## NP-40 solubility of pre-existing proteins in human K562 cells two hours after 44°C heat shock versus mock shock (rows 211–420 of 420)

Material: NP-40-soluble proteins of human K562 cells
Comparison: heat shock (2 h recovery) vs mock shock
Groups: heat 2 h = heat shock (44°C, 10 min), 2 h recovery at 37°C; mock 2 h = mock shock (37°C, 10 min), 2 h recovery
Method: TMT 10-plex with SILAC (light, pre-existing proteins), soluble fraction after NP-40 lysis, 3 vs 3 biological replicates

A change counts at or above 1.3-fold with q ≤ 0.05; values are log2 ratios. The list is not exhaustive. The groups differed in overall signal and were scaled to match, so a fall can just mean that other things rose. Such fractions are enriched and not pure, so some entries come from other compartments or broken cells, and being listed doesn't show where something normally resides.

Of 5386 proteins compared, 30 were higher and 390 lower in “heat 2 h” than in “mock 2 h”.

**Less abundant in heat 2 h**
CEBPZ [A0A087X1N2]; -0.6
CTR9 [Q6PD62]; -0.6
TOP1 [P11387]; -0.6
MORC3 [Q14149]; -0.6
ZBTB33 [Q86T24]; -0.6
UBTF [E9PKP7]; -0.6
RNF20 [Q5VTR2]; -0.6
CDC5L [Q99459]; -0.6
BOP1 [Q14137]; -0.6
CHD4 [A0A0C4DGG9]; -0.6
TBRG4 [Q969Z0]; -0.6
GCN1 [Q92616]; -0.6
RBM25 [P49756]; -0.6
SDAD1 [E7EW05]; -0.6
SLU7 [O95391]; -0.6
GTF2H1 [P32780]; -0.6
BRD4 [O60885]; -0.6
SMARCAL1 [Q9NZC9]; -0.6
DDX42 [Q86XP3]; -0.6
FOXK2 [Q01167]; -0.6
NELFA [A0A0C4DFX9]; -0.6
GTF3C2 [A0A087WZD8]; -0.6
USP28 [Q96RU2]; -0.6
BAZ2A [F8VU39]; -0.6
TRIM24 [A0A087X1V3]; -0.6
PIAS4 [Q8N2W9]; -0.6
SAP18 [O00422]; -0.6
TRA2A [Q13595]; -0.6
EZH2 [Q15910]; -0.6
RNF40 [H3BP71]; -0.6
XRCC6 [P12956]; -0.5
DAXX [Q9UER7]; -0.5
PCF11 [O94913]; -0.5
NOA1 [Q8NC60]; -0.5
HNRNPL [P14866]; -0.5
RCC1 [P18754]; -0.5
MYBBP1A [Q9BQG0]; -0.5
TDP1 [E7EPD8]; -0.5
RBM6 [P78332]; -0.5
XAB2 [Q9HCS7]; -0.5
CD2BP2 [O95400]; -0.5
KANSL3 [Q9P2N6]; -0.5
SATB2 [C9JR56]; -0.5
OGFR [A0A0A0MRN5]; -0.5
DDX51 [Q8N8A6]; -0.5
AMMECR1 [Q9Y4X0]; -0.5
REXO1 [Q8N1G1]; -0.5
IRF2BP1 [Q8IU81]; -0.5
INTS1 [Q8N201]; -0.5
ACSM3 [H3BSM0]; -0.5
SMARCC1 [Q92922]; -0.5
RRP1B [Q14684]; -0.5
URB2 [Q14146]; -0.5
MTO1 [Q9Y2Z2]; -0.5
CHTF18 [E7EXA6]; -0.5
ARMC6 [Q6NXE6]; -0.5
PDCD2 [F5H4V9]; -0.5
ATPAF1 [I3L448]; -0.5
CPSF4 [O95639]; -0.5
EARS2 [H3BTB7]; -0.5
MCRS1 [F8W126]; -0.5
SRSF10 [O75494]; -0.5
POLD3 [Q15054]; -0.5
NSUN2 [Q08J23]; -0.5
TRIM33 [E7EN20]; -0.5
SKP2 [A0A0A0MTL5]; -0.5
TSFM [P43897]; -0.5
PTBP3 [O95758]; -0.5
XRCC1 [F5H8D7]; -0.5
CTDP1 [A0A0A0MR03]; -0.5
SND1 [Q7KZF4]; -0.5
MLH1 [P40692]; -0.5
APTX [A0A0A0MRW7]; -0.5
MBD3 [O95983]; -0.5
NELFB [Q8WX92]; -0.5
ZC3H18 [E7ERS3]; -0.5
RING1 [Q06587]; -0.5
MTA3 [E7EQY4]; -0.5
ZNF326 [Q5BKZ1]; -0.5
UBXN6 [K7EP32]; -0.5
DHFR [P00374]; -0.5
KNL1 [Q8NG31]; -0.5
RECQL5 [O94762]; -0.5
RANBP2 [P49792]; -0.5
PRPF38A [Q8NAV1]; -0.5
NSUN5 [Q96P11]; -0.5
ARMT1 [Q9H993]; -0.5
STAT1 [P42224]; -0.5
SCAF1 [Q9H7N4]; -0.5
RIOX2 [Q8IUF8]; -0.5
DPF2 [Q92785]; -0.5
GTPBP4 [Q9BZE4]; -0.5
LRPPRC [P42704]; -0.5
HADHB [P55084]; -0.5
HNRNPLL [B7WPG3]; -0.5
ELL [P55199]; -0.5
NXF1 [Q9UBU9]; -0.5
PMVK [Q15126]; -0.5
AKAP8 [O43823]; -0.5
CWC27 [Q6UX04]; -0.5
DDX46 [Q7L014]; -0.5
NOSIP [Q9Y314]; -0.5
SMARCE1 [B4DGM3]; -0.5
TOP3A [Q13472]; -0.5
STAT5A [K7EK35]; -0.5
LRWD1 [Q9UFC0]; -0.5
HTATSF1 [O43719]; -0.5
CHD3 [Q12873]; -0.5
RPRD1A [Q96P16]; -0.5
MRPS34 [P82930]; -0.5
SAP130 [H7BXF5]; -0.4
NCAPD3 [P42695]; -0.4
PRP4K [Q13523]; -0.4
WAPL [Q7Z5K2]; -0.4
GTPBP10 [A4D1E9]; -0.4
HADHA [P40939]; -0.4
Rap guanine nucleotide exchange factor 6 (A0A0A6YYB7); -0.4
GOLGA8F [A0A0G2JPF6]; -0.4
POLR1F [Q3B726]; -0.4
PARP12 [H7C4L8]; -0.4
RBM45 [Q8IUH3]; -0.4
TTK [P33981]; -0.4
PPP4R3B [Q5MIZ7]; -0.4
KDM1A [O60341]; -0.4
PNN [Q9H307]; -0.4
HLTF [A0A0C4DGA6]; -0.4
SIN3A [Q96ST3]; -0.4
MTA1 [E7ESY4]; -0.4
RALY [Q5QPL9]; -0.4
KAT8 [Q9H7Z6]; -0.4
FASTKD1 [Q53R41]; -0.4
ZMYND8 [Q9ULU4]; -0.4
HDAC1 [Q13547]; -0.4
HSPB1 [P04792]; -0.4
GFM2 [Q969S9]; -0.4
DHX37 [Q8IY37]; -0.4
ARID2 [Q68CP9]; -0.4
DNTTIP2 [Q5QJE6]; -0.4
PRPF8 [Q6P2Q9]; -0.4
YY1 [P25490]; -0.4
MRPS7 [J3QKW2]; -0.4
THOC2 [Q8NI27]; -0.4
POGZ [Q7Z3K3]; -0.4
DDX23 [Q9BUQ8]; -0.4
GSE1 [Q14687]; -0.4
CDK5RAP1 [Q96SZ6]; -0.4
DDX3X [A0A0D9SF53]; -0.4
SMTN [A0A087WVP4]; -0.4
PRIM1 [P49642]; -0.4
TAF6L [Q9Y6J9]; -0.4
MAPRE2 [Q15555]; -0.4
ANLN [Q9NQW6]; -0.4
MRPS23 [Q9Y3D9]; -0.4
PKMYT1 [Q99640]; -0.4
HOXB9 [P17482]; -0.4
MGA [H3BP52]; -0.4
CPSF2 [Q9P2I0]; -0.4
DCP2 [H0Y9T5]; -0.4
POLR1C [O15160]; -0.4
WDHD1 [O75717]; -0.4
CLSPN [E7ESG2]; -0.4
ZFPM1 [Q8IX07]; -0.4
PPP2R1B [H0YDG7]; -0.4
MTERF3 [Q96E29]; -0.4
VIRMA [Q69YN4]; -0.4
HNRNPF [P52597]; -0.4
DDX21 [Q9NR30]; -0.4
NUB1 [H3BM14]; -0.4
CFAP298-TCP10L [H7BZW1]; -0.4
ADI1 [Q9BV57]; -0.4
XRN1 [Q8IZH2]; -0.4
NAA40 [Q86UY6]; -0.4
MAPK14 [B4E0K5]; -0.4
PTPN2 [P17706]; -0.4
GTF2E2 [P29084]; -0.4
POLE2 [P56282]; -0.4
ESS2 [Q96DF8]; -0.4
MTIF2 [P46199]; -0.4
KDM5C [P41229]; -0.4
LIG1 [P18858]; -0.4
MAD1L1 [Q9Y6D9]; -0.4
TSR1 [Q2NL82]; -0.4
MRPS16 [Q9Y3D3]; -0.4
RCOR1 [Q9UKL0]; -0.4
DNAAF5 [Q86Y56]; -0.4
SETD2 [Q9BYW2]; -0.4
GCLM [P48507]; -0.4
UBP1 [Q9NZI7]; -0.4
LENG8 [Q96PV6]; -0.4
USP3 [H0YKU8]; -0.4
UBR5 [O95071]; -0.4
DMAP1 [Q9NPF5]; -0.4
TRA2B [P62995]; -0.4
SYMPK [Q92797]; -0.4
ZNF592 [Q92610]; -0.4
POLD1 [M0R2B7]; -0.4
MRPS26 [Q9BYN8]; -0.4
CHERP [J3QK89]; -0.4
POLR1B [Q9H9Y6]; -0.4
CPSF1 [Q10570]; -0.4
CDK6 [Q00534]; -0.4
VPS72 [Q15906]; -0.4
RNASEL [Q05823]; -0.4
NUF2 [Q9BZD4]; -0.4
DIS3 [Q9Y2L1]; -0.4
TBCE [Q15813]; -0.4
GTF2E1 [P29083]; -0.4
INTS12 [A0A087WXN4]; -0.4
STXBP2 [Q15833]; -0.4
U2SURP [E7ET15]; -0.4